Ribonuclease HI (rnhA), Pseudomonas aeruginosa [Q9I2S9]

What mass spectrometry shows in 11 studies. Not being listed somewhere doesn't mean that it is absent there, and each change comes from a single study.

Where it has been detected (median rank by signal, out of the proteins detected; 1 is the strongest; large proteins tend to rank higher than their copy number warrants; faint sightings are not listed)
- cultured cells (Pseudomonas aeruginosa with Pseudomonas phage WCHPA-P1) [rank 1400 of 3400 (1 study)]
- cultured cells [rank 1400 of 3100 (10 studies, middle half 1100 to 1600)]
- cultured cells (Pseudomonas aeruginosa with Pseudomonas phage phiKZ) [rank 1500 of 3300 (1 study)]

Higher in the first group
- carbenicillin (4 h) vs untreated 4 h control [Pseudomonas aeruginosa clinical isolate LESB58 grown in cation-adjusted Mueller-Hinton broth]: 1.6x (n=4)